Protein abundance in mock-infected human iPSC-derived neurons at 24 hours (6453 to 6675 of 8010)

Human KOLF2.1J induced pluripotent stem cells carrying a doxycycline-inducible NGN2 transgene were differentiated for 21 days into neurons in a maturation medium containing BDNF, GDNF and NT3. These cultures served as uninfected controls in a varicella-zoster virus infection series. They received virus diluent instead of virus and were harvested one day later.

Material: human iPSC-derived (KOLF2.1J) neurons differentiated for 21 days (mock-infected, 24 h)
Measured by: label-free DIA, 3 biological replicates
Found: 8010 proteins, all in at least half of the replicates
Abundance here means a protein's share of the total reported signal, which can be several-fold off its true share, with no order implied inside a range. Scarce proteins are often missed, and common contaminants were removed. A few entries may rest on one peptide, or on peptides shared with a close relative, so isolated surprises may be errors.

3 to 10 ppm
ABCA2 – ATP-binding cassette sub-family A member 2 [Q9BZC7]
ABHD4 – (Lyso)-N-acylphosphatidylethanolamine lipase [Q8TB40]
ACTR5 – Actin-related protein 5 [Q9H9F9]
ADAM12 – Disintegrin and metalloproteinase domain-containing protein 12 [O43184]
ADCY7 – Adenylate cyclase type 7 [P51828]
ALG13 – UDP-N-acetylglucosamine transferase subunit ALG13 [Q9NP73]
ALKBH7 – Alpha-ketoglutarate-dependent dioxygenase alkB homolog 7, mitochondrial [Q9BT30]
ANAPC10 – Anaphase-promoting complex subunit 10 [Q9UM13]
ANGEL2 – Protein angel homolog 2 [Q5VTE6]
APBB2 – Amyloid beta precursor protein binding family B member 2 [Q92870]
APTX – Aprataxin [Q7Z2E3]
ARL14EP – ARL14 effector protein [Q8N8R7]
ARMC5 – Armadillo repeat-containing protein 5 [Q96C12]
AZI2 – 5-azacytidine-induced protein 2 [Q9H6S1]
B4GALNT4 – N-acetyl-beta-glucosaminyl-glycoprotein 4-beta-N-acetylgalactosaminyltransferase 1 [Q76KP1]
BCLAF3 – BCLAF1 and THRAP3 family member 3 [A2AJT9]
BEND5 – BEN domain-containing protein 5 [Q7L4P6]
BID – BH3-interacting domain death agonist [P55957]
BRPF1 – Peregrin [P55201]
C19orf47 – Uncharacterized protein C19orf47 [Q8N9M1]
C3orf33 – Protein C3orf33 [Q6P1S2]
C5orf24 – UPF0461 protein C5orf24 [Q7Z6I8]
CANT1 – Soluble calcium-activated nucleotidase 1 [Q8WVQ1]
CARD8 – Caspase recruitment domain-containing protein 8 [Q9Y2G2]
CCDC177 – Coiled-coil domain-containing protein 177 [Q9NQR7]
CCNE1 – G1/S-specific cyclin-E1 [P24864]
CCNH – Cyclin-H [P51946]
CCT6B – T-complex protein 1 subunit zeta-2 [Q92526]
CD2BP2 – CD2 antigen cytoplasmic tail-binding protein 2 [O95400]
CDK13 – Cyclin-dependent kinase 13 [Q14004]
CES2 – Cocaine esterase [O00748]
CHAC2 – Glutathione-specific gamma-glutamylcyclotransferase 2 [Q8WUX2]
CHD9 – Chromodomain-helicase-DNA-binding protein 9 [Q3L8U1]
CHST10 – Carbohydrate sulfotransferase 10 [O43529]
CHST8 – Carbohydrate sulfotransferase 8 [Q9H2A9]
CIC – Protein capicua homolog [Q96RK0]
CLEC3B – Tetranectin [P05452]
CNIH2 – Protein cornichon homolog 2 [Q6PI25]
CNOT8 – CCR4-NOT transcription complex subunit 8 [Q9UFF9]
CPB1/CPA1 – Carboxypeptidase B [P15086]
CROT – Peroxisomal carnitine O-octanoyltransferase [Q9UKG9]
CRTC3 – CREB-regulated transcription coactivator 3 [Q6UUV7]
CSRP2 – Cysteine and glycine-rich protein 2 [Q16527]
CSTF2 – Cleavage stimulation factor subunit 2 [P33240]
DDX25 – ATP-dependent RNA helicase DDX25 [Q9UHL0]
DENND4A – C-myc promoter-binding protein [Q7Z401]
DENND6B – Protein DENND6B [Q8NEG7]
DHX34 – Probable ATP-dependent RNA helicase DHX34 [Q14147]
DHX37 – Probable ATP-dependent RNA helicase DHX37 [Q8IY37]
DLGAP3 – Disks large-associated protein 3 [O95886]
DNAJB7 – DnaJ homolog subfamily B member 7 [Q7Z6W7]
DPM3 – Dolichol-phosphate mannosyltransferase subunit 3 [Q9P2X0]
DPY19L1 – Protein C-mannosyl-transferase DPY19L1 [Q2PZI1]
DRAXIN – Draxin [Q8NBI3]
DUSP2/DUSP4 – Dual specificity protein phosphatase 2 [Q05923]
ECD – Protein ecdysoneless homolog [O95905]
EEF1AKMT1 – EEF1A lysine methyltransferase 1 [Q8WVE0]
EEF1AKMT2 – EEF1A lysine methyltransferase 2 [Q5JPI9]
EFCAB7 – EF-hand calcium-binding domain-containing protein 7 [A8K855]
ELP4 – Elongator complex protein 4 [Q96EB1]
ENTPD5 – Nucleoside diphosphate phosphatase ENTPD5 [O75356]
ERAL1 – GTPase Era, mitochondrial [O75616]
ETNK2 – Ethanolamine kinase 2 [Q9NVF9]
FADD – FAS-associated death domain protein [Q13158]
FAM118A – Protein FAM118A [Q9NWS6]
FBLIM1 – Filamin-binding LIM protein 1 [Q8WUP2]
FBXL12 – F-box/LRR-repeat protein 12 [Q9NXK8]
FBXL17 – F-box/LRR-repeat protein 17 [Q9UF56]
FBXO6 – F-box only protein 6 [Q9NRD1]
FBXW8 – F-box/WD repeat-containing protein 8 [Q8N3Y1]
FIGNL2 – Fidgetin-like protein 2 [A6NMB9]
FIZ1 – Flt3-interacting zinc finger protein 1 [Q96SL8]
FRMPD4 – FERM and PDZ domain-containing protein 4 [Q14CM0]
GABPA – GA-binding protein alpha chain [Q06546]
GFRA2 – GDNF family receptor alpha-2 [O00451]
GGA2 – ADP-ribosylation factor-binding protein GGA2 [Q9UJY4]
GPAM – Glycerol-3-phosphate acyltransferase 1, mitochondrial [Q9HCL2]
GPATCH11 – G patch domain-containing protein 11 [Q8N954]
GREB1L – GREB1-like protein [Q9C091]
GREM1 – Gremlin-1 [O60565]
HEMK2 – Methyltransferase HEMK2 [Q9Y5N5]
HIGD1C/HIGD1A – HIG1 domain family member 1C [A8MV81]
HNF1B/HNF1A/HMBOX1 – Hepatocyte nuclear factor 1-beta [P35680]
IFFO2/IFFO1 – Intermediate filament family orphan 2 [Q5TF58]
IFT56 – Intraflagellar transport protein 56 [A0AVF1]
ING4/ING5 – Inhibitor of growth protein 4 [Q9UNL4]
IQSEC2 – IQ motif and SEC7 domain-containing protein 2 [Q5JU85]
IQSEC3 – IQ motif and SEC7 domain-containing protein 3 [Q9UPP2]
IRF9 – Interferon regulatory factor 9 [Q00978]
ITFG2 – KICSTOR complex protein ITFG2 [Q969R8]
ITGB1BP1 – Integrin beta-1-binding protein 1 [O14713]
KCND1 – A-type voltage-gated potassium channel KCND1 [Q9NSA2]
KDM5A – Lysine-specific demethylase 5A [P29375]
KDM8 – Bifunctional peptidase and arginyl-hydroxylase JMJD5 [Q8N371]
KHNYN – Protein KHNYN [O15037]
KIAA1671 – Uncharacterized protein KIAA1671 [Q9BY89]
KIN – DNA/RNA-binding protein KIN17 [O60870]
KLHDC10 – Kelch domain-containing protein 10 [Q6PID8]
KLHL12 – Kelch-like protein 12 [Q53G59]
KLHL20 – Kelch-like protein 20 [Q9Y2M5]
LRRC24 – Leucine-rich repeat-containing protein 24 [Q50LG9]
LRRC73 – Leucine-rich repeat-containing protein 73 [Q5JTD7]
LRRTM3 – Leucine-rich repeat transmembrane neuronal protein 3 [Q86VH5]
MAD2L1BP – MAD2L1-binding protein [Q15013]
MAOB – Amine oxidase [flavin-containing] B [P27338]
MCEE – Methylmalonyl-CoA epimerase, mitochondrial [Q96PE7]
MCF2L2 – Probable guanine nucleotide exchange factor MCF2L2 [Q86YR7]
MCUR1 – Mitochondrial calcium uniporter regulator 1 [Q96AQ8]
MFHAS1 – Malignant fibrous histiocytoma-amplified sequence 1 [Q9Y4C4]
MFSD4B – Sodium-dependent glucose transporter 1 [Q5TF39]
MGAT5B – Alpha-1,6-mannosylglycoprotein 6-beta-N-acetylglucosaminyltransferase B [Q3V5L5]
MGME1 – Mitochondrial genome maintenance exonuclease 1 [Q9BQP7]
MGMT – Methylated-DNA--protein-cysteine methyltransferase [P16455]
MIGA2 – Mitoguardin 2 [Q7L4E1]
MRM1 – rRNA methyltransferase 1, mitochondrial [Q6IN84]
MTRF1L – Peptide chain release factor 1-like, mitochondrial [Q9UGC7]
N4BP2 – NEDD4-binding protein 2 [Q86UW6]
N4BP3 – NEDD4-binding protein 3 [O15049]
NAAA – N-acylethanolamine-hydrolyzing acid amidase [Q02083]
NDST1 – Bifunctional heparan sulfate N-deacetylase/N-sulfotransferase 1 [P52848]
NEIL2 – Endonuclease 8-like 2 [Q969S2]
NKTR – NK-tumor recognition protein [P30414]
NLGN4Y – Neuroligin-4, Y-linked [Q8NFZ3]
NOM1 – Nucleolar MIF4G domain-containing protein 1 [Q5C9Z4]
OAZ2 – Ornithine decarboxylase antizyme 2 [O95190]
PAN2 – PAN2-PAN3 deadenylation complex catalytic subunit PAN2 [Q504Q3]
PCDHA4 – Protocadherin alpha-4 [Q9UN74]
PDLIM4 – PDZ and LIM domain protein 4 [P50479]
PEX6 – Peroxisomal ATPase PEX6 [Q13608]
PIGA – Phosphatidylinositol N-acetylglucosaminyltransferase subunit A [P37287]
PIGQ – Phosphatidylinositol N-acetylglucosaminyltransferase subunit Q [Q9BRB3]
PIP5K1A – Phosphatidylinositol 4-phosphate 5-kinase type-1 alpha [Q99755]
PLAT – Tissue-type plasminogen activator [P00750]
PLEKHO2 – Pleckstrin homology domain-containing family O member 2 [Q8TD55]
PM20D2 – Xaa-Arg dipeptidase [Q8IYS1]
PNMA8A – Paraneoplastic antigen-like protein 8A [Q86V59]
POGK – Pogo transposable element with KRAB domain [Q9P215]
PPAN – Suppressor of SWI4 1 homolog [Q9NQ55]
PRKCZ – Protein kinase C zeta type [Q05513]
PRODH – Proline dehydrogenase 1, mitochondrial [O43272]
PRPF18 – Pre-mRNA-splicing factor 18 [Q99633]
PRPS2 – Ribose-phosphate pyrophosphokinase 2 [P11908]
PRRT3 – Proline-rich transmembrane protein 3 [Q5FWE3]
PSEN1 – Presenilin-1 [P49768]
RBM7 – RNA-binding protein 7 [Q9Y580]
RBPJL/RBPJ – Recombining binding protein suppressor of hairless-like protein [Q9UBG7]
RCCD1 – RCC1 domain-containing protein 1 [A6NED2]
RHOG – Rho-related GTP-binding protein RhoG [P84095]
RIN2 – Ras and Rab interactor 2 [Q8WYP3]
RNF121/RNF175 – E3 ubiquitin ligase RNF121 [Q9H920]
RNF146 – E3 ubiquitin-protein ligase RNF146 [Q9NTX7]
RNF149 – E3 ubiquitin-protein ligase RNF149 [Q8NC42]
RP9 – Retinitis pigmentosa 9 protein [Q8TA86]
RPS6KA6 – Ribosomal protein S6 kinase alpha-6 [Q9UK32]
RRAGB – Ras-related GTP-binding protein B [Q5VZM2]
RRP7A – Ribosomal RNA-processing protein 7 homolog A [Q9Y3A4]
RYBP – RING1 and YY1-binding protein [Q8N488]
SEMA6B – Semaphorin-6B [Q9H3T3]
SENP7 – Sentrin-specific protease 7 [Q9BQF6]
SH3RF3 – E3 ubiquitin-protein ligase SH3RF3 [Q8TEJ3]
SHISA6 – Protein shisa-6 [Q6ZSJ9]
SIM1 – Single-minded homolog 1 [P81133]
SLAIN1 – SLAIN motif-containing protein 1 [Q8ND83]
SLC16A14 – Monocarboxylate transporter 14 [Q7RTX9]
SLC35A1 – CMP-sialic acid transporter [P78382]
SLC37A1 – Glucose-6-phosphate exchanger SLC37A1 [P57057]
SLC4A3 – Anion exchange protein 3 [P48751]
SLC9A9 – Sodium/hydrogen exchanger 9 [Q8IVB4]
SLITRK4 – SLIT and NTRK-like protein 4 [Q8IW52]
SNUPN – Snurportin-1 [O95149]
SNX8 – Sorting nexin-8 [Q9Y5X2]
SPATA33 – Spermatogenesis-associated protein 33 [Q96N06]
SPRED3 – Sprouty-related, EVH1 domain-containing protein 3 [Q2MJR0]
SRPX – Sushi repeat-containing protein SRPX [P78539]
STAT5A – Signal transducer and activator of transcription 5A [P42229]
STIM2 – Stromal interaction molecule 2 [Q9P246]
STOM – Stomatin [P27105]
SYPL1 – Synaptophysin-like protein 1 [Q16563]
TAF7 – Transcription initiation factor TFIID subunit 7 [Q15545]
TBC1D1 – TBC1 domain family member 1 [Q86TI0]
TBC1D20 – TBC1 domain family member 20 [Q96BZ9]
TBC1D8 – TBC1 domain family member 8 [O95759]
TCEAL4 – Transcription elongation factor A protein-like 4 [Q96EI5]
TDRD7 – Tudor domain-containing protein 7 [Q8NHU6]
TENT4B – Terminal nucleotidyltransferase 4B [Q8NDF8]
THAP12 – 52 kDa repressor of the inhibitor of the protein kinase [O43422]
TJP2 – Tight junction protein 2 [Q9UDY2]
TMEM145 – Transmembrane protein 145 [Q8NBT3]
TMEM74B – Transmembrane protein 74B [Q9NUR3]
TNIP1 – TNFAIP3-interacting protein 1 [Q15025]
TNKS – Poly [ADP-ribose] polymerase tankyrase-1 [O95271]
TNRC6C – Trinucleotide repeat-containing gene 6C protein [Q9HCJ0]
TOPBP1 – DNA topoisomerase 2-binding protein 1 [Q92547]
TPBG – Trophoblast glycoprotein [Q13641]
TRPC4/TRPC5 – Short transient receptor potential channel 4 [Q9UBN4]
TRPC4AP – Short transient receptor potential channel 4-associated protein [Q8TEL6]
TSR3 – 18S rRNA aminocarboxypropyltransferase [Q9UJK0]
TSSC4 – U5 small nuclear ribonucleoprotein TSSC4 [Q9Y5U2]
TTC8 – Tetratricopeptide repeat protein 8 [Q8TAM2]
TULP4 – Tubby-related protein 4 [Q9NRJ4]
UAP1L1 – UDP-N-acetylhexosamine pyrophosphorylase-like protein 1 [Q3KQV9]
UBE2T – Ubiquitin-conjugating enzyme E2 T [Q9NPD8]
ULK2 – Serine/threonine-protein kinase ULK2 [Q8IYT8]
URB1 – Nucleolar pre-ribosomal-associated protein 1 [O60287]
USP20 – Ubiquitin carboxyl-terminal hydrolase 20 [Q9Y2K6]
USP30 – Ubiquitin carboxyl-terminal hydrolase 30 [Q70CQ3]
VCPKMT – Protein N-lysine methyltransferase METTL21D [Q9H867]
VPS37D – Vacuolar protein sorting-associated protein 37D [Q86XT2]
WAC – WW domain-containing adapter protein with coiled-coil [Q9BTA9]
WASHC3 – WASH complex subunit 3 [Q9Y3C0]
WDR17 – WD repeat-containing protein 17 [Q8IZU2]
WDR59 – GATOR2 complex protein WDR59 [Q6PJI9]
WHR1 – Winged helix repair factor 1 [P49842]
YEATS2 – YEATS domain-containing protein 2 [Q9ULM3]
ZC3H12C – Probable ribonuclease ZC3H12C [Q9C0D7]
ZDHHC18 – Palmitoyltransferase ZDHHC18 [Q9NUE0]
ZFP91 – E3 ubiquitin-protein ligase ZFP91 [Q96JP5]
ZFYVE27 – Protrudin [Q5T4F4]
ZKSCAN1 – Zinc finger protein with KRAB and SCAN domains 1 [P17029]
ZNF24 – Zinc finger protein 24 [P17028]
ZNF414 – Zinc finger protein 414 [Q96IQ9]
ZNF48 – Zinc finger protein 48 [Q96MX3]
ZNF800 – Zinc finger protein 800 [Q2TB10]